Protein abundance in human MCF7 breast cancer cells (1 to 229 of 7818)

MCF7 is an estrogen-receptor-positive luminal breast adenocarcinoma line. It was profiled as part of a panel of cancer cell lines that differ in expression of the CDP-diacylglycerol synthases CDS1 and CDS2, with MCF7 being one of the lines that expresses CDS1 well.

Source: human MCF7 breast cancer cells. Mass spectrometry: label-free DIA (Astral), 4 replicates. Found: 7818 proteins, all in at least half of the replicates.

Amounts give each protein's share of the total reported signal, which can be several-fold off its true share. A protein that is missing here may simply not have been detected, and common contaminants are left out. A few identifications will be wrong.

| Gene name | Accession | Description | Abundance (ppm) |
| --- | --- | --- | --- |
| KRT8 | P05787 | Keratin, type II cytoskeletal 8 | 25000 |
| KRT18 | P05783 | Keratin, type I cytoskeletal 18 | 18000 |
| EEF1A2/EEF1A1P5/EEF1A1 | Q05639 | Elongation factor 1-alpha 2 | 13000 |
| KRT19 | P08727 | Keratin, type I cytoskeletal 19 | 12000 |
| ACTB/ACTG1 | P60709 | Actin, cytoplasmic 1 | 9000 |
| GAPDH | P04406 | Glyceraldehyde-3-phosphate dehydrogenase | 8800 |
| EEF1A1P5/EEF1A1 | Q5VTE0 | Putative elongation factor 1-alpha-like 3 | 8000 |
| HSPB1 | P04792 | Heat shock protein beta-1 | 7500 |
| H4C1 | P62805 | Histone H4 | 7300 |
| TUBA1C/TUBA1A | Q9BQE3 | Tubulin alpha-1C chain | 7300 |
| NPM1 | P06748 | Nucleophosmin | 7100 |
| ALDOA | P04075 | Fructose-bisphosphate aldolase A | 7100 |
| ENO1 | P06733 | Alpha-enolase | 7100 |
| H3-7/H3-4/H3-3A/… | Q5TEC6 | Histone H3-7 | 6900 |
| PFN1 | P07737 | Profilin-1 | 6900 |
| H1-6/H1-2/H1-3/… | P22492 | Histone H1t | 6700 |
| UBA52/RPS27A/UBB/… | P62987 | Ubiquitin-ribosomal protein eL40 fusion protein | 6400 |
| H2AC11/H2AC12/H2AC14/… | P0C0S8 | Histone H2A type 1 | 6300 |
| H1-2/H1-3/H1-4 | P16403 | Histone H1.2 | 5900 |
| HSP90AB1 | P08238 | Heat shock protein HSP 90-beta | 5800 |
| PRDX1 | Q06830 | Peroxiredoxin-1 | 5500 |
| HSP90AA1 | P07900 | Heat shock protein HSP 90-alpha | 5500 |
| HNRNPA2B1 | P22626 | Heterogeneous nuclear ribonucleoproteins A2/B1 | 5400 |
| YWHAZ | P63104 | 14-3-3 protein zeta/delta | 5300 |
| H1-5 | P16401 | Histone H1.5 | 5200 |
| TPI1 | P60174 | Triosephosphate isomerase | 4500 |
| MIF | P14174 | Macrophage migration inhibitory factor | 4400 |
| HSPA8 | P11142 | Heat shock cognate 71 kDa protein | 3900 |
| HSPE1 | P61604 | 10 kDa heat shock protein, mitochondrial | 3900 |
| HSPD1 | P10809 | 60 kDa heat shock protein, mitochondrial | 3800 |
| HMGB1/HMGB1P1 | P09429 | High mobility group protein B1 | 3500 |
| EEF2 | P13639 | Elongation factor 2 | 3300 |
| NME2/NME2P1 | P22392 | Nucleoside diphosphate kinase B | 3200 |
| PPIA | P62937 | Peptidyl-prolyl cis-trans isomerase A | 3100 |
| LGALS3 | P17931 | Galectin-3 | 3000 |
| UGDH | O60701 | UDP-glucose 6-dehydrogenase | 3000 |
| CFL1 | P23528 | Cofilin-1 | 3000 |
| PTMA | P06454 | Prothymosin alpha | 3000 |
| G6PD | P11413 | Glucose-6-phosphate 1-dehydrogenase | 2900 |
| CSE1L | P55060 | Exportin-2 | 2900 |
| H2AC21 | Q8IUE6 | Histone H2A type 2-B | 2900 |
| PKM | P14618 | Pyruvate kinase PKM | 2800 |
| HSPA1L/HSPA1A/HSPA1B | P34931 | Heat shock 70 kDa protein 1-like | 2800 |
| RPL31 | P62899 | Large ribosomal subunit protein eL31 | 2800 |
| TXN | P10599 | Thioredoxin | 2700 |
| FLNA | P21333 | Filamin-A | 2700 |
| FASN | P49327 | Fatty acid synthase | 2600 |
| RAN | P62826 | GTP-binding nuclear protein Ran | 2600 |
| HNRNPA1/HNRNPA1L2 | P09651 | Heterogeneous nuclear ribonucleoprotein A1 | 2600 |
| HMGN1 | P05114 | Non-histone chromosomal protein HMG-14 | 2500 |
| RPS25 | P62851 | Small ribosomal subunit protein eS25 | 2500 |
| ANXA2/ANXA2P2 | P07355 | Annexin A2 | 2400 |
| PGK1 | P00558 | Phosphoglycerate kinase 1 | 2400 |
| MDH2 | P40926 | Malate dehydrogenase, mitochondrial | 2400 |
| P4HB | P07237 | Protein disulfide-isomerase | 2400 |
| RPS4X | P62701 | Small ribosomal subunit protein eS4, X isoform | 2400 |
| RPS20 | P60866 | Small ribosomal subunit protein uS10 | 2300 |
| HNRNPK | P61978 | Heterogeneous nuclear ribonucleoprotein K | 2300 |
| HSPA1A/HSPA1B | P0DMV8 | Heat shock 70 kDa protein 1A | 2300 |
| NCL | P19338 | Nucleolin | 2200 |
| RPSA/RPSA2 | P08865 | Small ribosomal subunit protein uS2 | 2200 |
| HNRNPU | Q00839 | Heterogeneous nuclear ribonucleoprotein U | 2200 |
| YWHAB | P31946 | 14-3-3 protein beta/alpha | 2100 |
| PPIB | P23284 | Peptidyl-prolyl cis-trans isomerase B | 2100 |
| YWHAE | P62258 | 14-3-3 protein epsilon | 2100 |
| RPS19 | P39019 | Small ribosomal subunit protein eS19 | 2100 |
| RPL13 | P26373 | Large ribosomal subunit protein eL13 | 2000 |
| HNRNPA3 | P51991 | Heterogeneous nuclear ribonucleoprotein A3 | 2000 |
| RPL21 | P46778 | Large ribosomal subunit protein eL21 | 2000 |
| H2AZ1/H2AZ2 | P0C0S5 | Histone H2A.Z | 2000 |
| RPL19 | P84098 | Large ribosomal subunit protein eL19 | 2000 |
| SET/SETSIP | Q01105 | Protein SET | 1900 |
| RPS9 | P46781 | Small ribosomal subunit protein uS4 | 1900 |
| RPS3A | P61247 | Small ribosomal subunit protein eS1 | 1900 |
| RPL7A | P62424 | Large ribosomal subunit protein eL8 | 1900 |
| ATP5F1A | P25705 | ATP synthase F(1) complex subunit alpha, mitochondrial | 1900 |
| RPS3 | P23396 | Small ribosomal subunit protein uS3 | 1900 |
| PLEC | Q15149 | Plectin | 1700 |
| IDH2 | P48735 | Isocitrate dehydrogenase [NADP], mitochondrial | 1700 |
| RPL6 | Q02878 | Large ribosomal subunit protein eL6 | 1700 |
| RPS7 | P62081 | Small ribosomal subunit protein eS7 | 1700 |
| RPL7 | P18124 | Large ribosomal subunit protein uL30 | 1700 |
| RPS15A | P62244 | Small ribosomal subunit protein uS8 | 1700 |
| HNRNPM | P52272 | Heterogeneous nuclear ribonucleoprotein M | 1700 |
| RPS18 | P62269 | Small ribosomal subunit protein uS13 | 1700 |
| ACTN1 | P12814 | Alpha-actinin-1 | 1600 |
| RPS13 | P62277 | Small ribosomal subunit protein uS15 | 1600 |
| ATP5F1B | P06576 | ATP synthase F(1) complex subunit beta, mitochondrial | 1600 |
| BLVRB | P30043 | Flavin reductase (NADPH) | 1600 |
| RPS2 | P15880 | Small ribosomal subunit protein uS5 | 1600 |
| ARF1/ARF3 | P84077 | ADP-ribosylation factor 1 | 1600 |
| TUBB | P07437 | Tubulin beta chain | 1600 |
| PRDX2 | P32119 | Peroxiredoxin-2 | 1600 |
| COMT | P21964 | Catechol O-methyltransferase | 1600 |
| TUBA4A | P68366 | Tubulin alpha-4A chain | 1600 |
| EIF5A/EIF5AL1 | P63241 | Eukaryotic translation initiation factor 5A-1 | 1600 |
| TKT | P29401 | Transketolase | 1600 |
| SUMO3/SUMO2/SUMO4 | P55854 | Small ubiquitin-related modifier 3 | 1500 |
| RPS23 | P62266 | Small ribosomal subunit protein uS12 | 1500 |
| RPS14 | P62263 | Small ribosomal subunit protein uS11 | 1500 |
| RPS6 | P62753 | Small ribosomal subunit protein eS6 | 1500 |
| RPL35 | P42766 | Large ribosomal subunit protein uL29 | 1400 |
| EEF1G | P26641 | Elongation factor 1-gamma | 1400 |
| CRABP2 | P29373 | Cellular retinoic acid-binding protein 2 | 1400 |
| CANX | P27824 | Calnexin | 1400 |
| SHMT2 | P34897 | Serine hydroxymethyltransferase, mitochondrial | 1400 |
| RPS28 | P62857 | Small ribosomal subunit protein eS28 | 1400 |
| PGD | P52209 | 6-phosphogluconate dehydrogenase, decarboxylating | 1400 |
| RPL34 | P49207 | Large ribosomal subunit protein eL34 | 1400 |
| RPL11 | P62913 | Large ribosomal subunit protein uL5 | 1400 |
| CTSD | P07339 | Cathepsin D | 1400 |
| EIF4A1 | P60842 | Eukaryotic initiation factor 4A-I | 1400 |
| EIF5A2/EIF5A/EIF5AL1 | Q9GZV4 | Eukaryotic translation initiation factor 5A-2 | 1400 |
| TPM4 | P67936 | Tropomyosin alpha-4 chain | 1400 |
| RPL4 | P36578 | Large ribosomal subunit protein uL4 | 1400 |
| VDAC1 | P21796 | Non-selective voltage-gated ion channel VDAC1 | 1400 |
| FKBP4 | Q02790 | Peptidyl-prolyl cis-trans isomerase FKBP4 | 1400 |
| GDI2 | P50395 | Rab GDP dissociation inhibitor beta | 1400 |
| CALR | P27797 | Calreticulin | 1400 |
| RPL24 | P83731 | Large ribosomal subunit protein eL24 | 1400 |
| C1QBP | Q07021 | Complement component 1 Q subcomponent-binding protein, mitochondrial | 1300 |
| PDIA3 | P30101 | Protein disulfide-isomerase A3 | 1300 |
| RPL10A | P62906 | Large ribosomal subunit protein uL1 | 1300 |
| RPL14 | P50914 | Large ribosomal subunit protein eL14 | 1300 |
| RPL18 | Q07020 | Large ribosomal subunit protein eL18 | 1300 |
| CLTC | Q00610 | Clathrin heavy chain 1 | 1300 |
| HSPA9 | P38646 | Stress-70 protein, mitochondrial | 1300 |
| YWHAG | P61981 | 14-3-3 protein gamma | 1300 |
| VCP | P55072 | Transitional endoplasmic reticulum ATPase | 1300 |
| BCAP31 | P51572 | B-cell receptor-associated protein 31 | 1300 |
| RPL12 | P30050 | Large ribosomal subunit protein uL11 | 1300 |
| RPL23A | P62750 | Large ribosomal subunit protein uL23 | 1300 |
| ALYREF | Q86V81 | THO complex subunit 4 | 1200 |
| HSPA5 | P11021 | Endoplasmic reticulum chaperone BiP | 1200 |
| ANXA5 | P08758 | Annexin A5 | 1200 |
| TPT1 | P13693 | Translationally-controlled tumor protein | 1200 |
| AHCY | P23526 | Adenosylhomocysteinase | 1200 |
| RPS27/RPS27L | P42677 | Small ribosomal subunit protein eS27 | 1200 |
| GPI | P06744 | Glucose-6-phosphate isomerase | 1200 |
| FBP1 | P09467 | Fructose-1,6-bisphosphatase 1 | 1200 |
| LAMP2 | P13473 | Lysosome-associated membrane glycoprotein 2 | 1200 |
| FAU | P62861 | Ubiquitin-like FUBI-ribosomal protein eS30 fusion protein | 1200 |
| TALDO1 | P37837 | Transaldolase | 1200 |
| TUFM | P49411 | Elongation factor Tu, mitochondrial | 1200 |
| CCT8 | P50990 | T-complex protein 1 subunit theta | 1200 |
| RPL22 | P35268 | Large ribosomal subunit protein eL22 | 1200 |
| PEBP1 | P30086 | Phosphatidylethanolamine-binding protein 1 | 1200 |
| RPL18A | Q02543 | Large ribosomal subunit protein eL20 | 1200 |
| ABCB6 | Q9NP58 | ATP-binding cassette sub-family B member 6 | 1200 |
| DDX5 | P17844 | Probable ATP-dependent RNA helicase DDX5 | 1200 |
| NHERF1 | O14745 | Na(+)/H(+) exchange regulatory cofactor NHE-RF1 | 1200 |
| MARCKS | P29966 | Myristoylated alanine-rich C-kinase substrate | 1200 |
| TUBB4B | P68371 | Tubulin beta-4B chain | 1200 |
| YWHAQ | P27348 | 14-3-3 protein theta | 1200 |
| RPLP0/RPLP0P6 | P05388 | Large ribosomal subunit protein uL10 | 1100 |
| RPS11 | P62280 | Small ribosomal subunit protein uS17 | 1100 |
| SNRPGP15/SNRPG | A8MWD9 | Putative small nuclear ribonucleoprotein G-like protein 15 | 1100 |
| HNRNPL | P14866 | Heterogeneous nuclear ribonucleoprotein L | 1100 |
| TPM3 | P06753 | Tropomyosin alpha-3 chain | 1100 |
| RHOA/RHOC | P61586 | Transforming protein RhoA | 1100 |
| RPL17 | P18621 | Large ribosomal subunit protein uL22 | 1100 |
| TRIM28 | Q13263 | Transcription intermediary factor 1-beta | 1100 |
| FBP2 | O00757 | Fructose-1,6-bisphosphatase isozyme 2 | 1100 |
| RPL8 | P62917 | Large ribosomal subunit protein uL2 | 1100 |
| IQGAP1 | P46940 | Ras GTPase-activating-like protein IQGAP1 | 1100 |
| SFPQ | P23246 | Splicing factor, proline- and glutamine-rich | 1100 |
| ARHGDIA | P52565 | Rho GDP-dissociation inhibitor 1 | 1100 |
| RPLP2 | P05387 | Large ribosomal subunit protein P2 | 1100 |
| EEF1D | P29692 | Elongation factor 1-delta | 1100 |
| RPL23 | P62829 | Large ribosomal subunit protein uL14 | 1100 |
| SERPINH1 | P50454 | Serpin H1 | 1100 |
| RPL27 | P61353 | Large ribosomal subunit protein eL27 | 1100 |
| RPL3 | P39023 | Large ribosomal subunit protein uL3 | 1100 |
| TPM1 | P09493 | Tropomyosin alpha-1 chain | 1100 |
| AGR2 | O95994 | Anterior gradient protein 2 homolog | 1100 |
| GSN | P06396 | Gelsolin | 1100 |
| RPL30 | P62888 | Large ribosomal subunit protein eL30 | 1100 |
| NUCKS1 | Q9H1E3 | Nuclear ubiquitous casein and cyclin-dependent kinase substrate 1 | 1100 |
| RPL15 | P61313 | Large ribosomal subunit protein eL15 | 1000 |
| CSTB | P04080 | Cystatin-B | 1000 |
| CCT2 | P78371 | T-complex protein 1 subunit beta | 1000 |
| HMGB2 | P26583 | High mobility group protein B2 | 1000 |
| TPD52L2 | O43399 | Tumor protein D54 | 1000 |
| CLIC1 | O00299 | Chloride intracellular channel protein 1 | 1000 |
| RPS8 | P62241 | Small ribosomal subunit protein eS8 | 1000 |
| CCT4 | P50991 | T-complex protein 1 subunit delta | 1000 |
| EZR | P15311 | Ezrin | 990 |
| UBA1 | P22314 | Ubiquitin-like modifier-activating enzyme 1 | 980 |
| PA2G4 | Q9UQ80 | Proliferation-associated protein 2G4 | 980 |
| ECHS1 | P30084 | Enoyl-CoA hydratase, mitochondrial | 960 |
| H1-0 | P07305 | Histone H1.0 | 960 |
| RPL5 | P46777 | Large ribosomal subunit protein uL18 | 950 |
| ACTN4 | O43707 | Alpha-actinin-4 | 940 |
| MDH1 | P40925 | Malate dehydrogenase, cytoplasmic | 930 |
| RACK1 | P63244 | Small ribosomal subunit protein RACK1 | 930 |
| AHNAK | Q09666 | Neuroblast differentiation-associated protein AHNAK | 930 |
| TUBA8/TUBA1C/TUBA3E/… | Q9NY65 | Tubulin alpha-8 chain | 920 |
| TAGLN2 | P37802 | Transgelin-2 | 920 |
| ANP32B | Q92688 | Acidic leucine-rich nuclear phosphoprotein 32 family member B | 920 |
| COX4I1 | P13073 | Cytochrome c oxidase subunit 4 isoform 1, mitochondrial | 920 |
| RPL28 | P46779 | Large ribosomal subunit protein eL28 | 920 |
| PSME1 | Q06323 | Proteasome activator complex subunit 1 | 920 |
| KPNB1 | Q14974 | Importin subunit beta-1 | 910 |
| LRRC59 | Q96AG4 | Leucine-rich repeat-containing protein 59 | 910 |
| RPL36AL/RPL36A | Q969Q0 | Ribosomal protein eL42-like | 910 |
| MTHFD1 | P11586 | C-1-tetrahydrofolate synthase, cytoplasmic | 900 |
| RPN1 | P04843 | Dolichyl-diphosphooligosaccharide--protein glycosyltransferase subunit 1 | 900 |
| MYH14 | Q7Z406 | Myosin-14 | 900 |
| PHB2 | Q99623 | Prohibitin-2 | 890 |
| SERBP1 | Q8NC51 | SERPINE1 mRNA-binding protein 1 | 890 |
| PRDX6 | P30041 | Peroxiredoxin-6 | 890 |
| LMNB1 | P20700 | Lamin-B1 | 880 |
| H2AX | P16104 | Histone H2AX | 880 |
| DHX9 | Q08211 | ATP-dependent RNA helicase A | 880 |
| RPS16 | P62249 | Small ribosomal subunit protein uS9 | 870 |
| RPL29 | P47914 | Large ribosomal subunit protein eL29 | 870 |
| S100A13 | Q99584 | Protein S100-A13 | 860 |
| ATIC | P31939 | Bifunctional purine biosynthesis protein ATIC | 850 |
| XRCC6 | P12956 | X-ray repair cross-complementing protein 6 | 840 |
| EPPK1 | P58107 | Epiplakin | 840 |
| PARK7 | Q99497 | Parkinson disease protein 7 | 840 |
| PSMB5 | P28074 | Proteasome subunit beta type-5 | 830 |
| SNRPD3 | P62318 | Small nuclear ribonucleoprotein Sm D3 | 830 |
| H3-4/H3-3A/H3C1/… | Q16695 | Histone H3.1t | 830 |
| RPL13A | P40429 | Large ribosomal subunit protein uL13 | 830 |
| PPP1CB/PPP1CA/PPP1CC | P62140 | Serine/threonine-protein phosphatase PP1-beta catalytic subunit | 830 |
| RANBP1 | P43487 | Ran-specific GTPase-activating protein | 820 |
| NONO | Q15233 | Non-POU domain-containing octamer-binding protein | 810 |
| CBX3 | Q13185 | Chromobox protein homolog 3 | 800 |

The simple-epithelial keratins KRT8, KRT18 and KRT19 lead the list, as expected for a luminal epithelial carcinoma line. Glycolytic enzymes, chaperones, histones and translation factors fill most of the remaining top positions.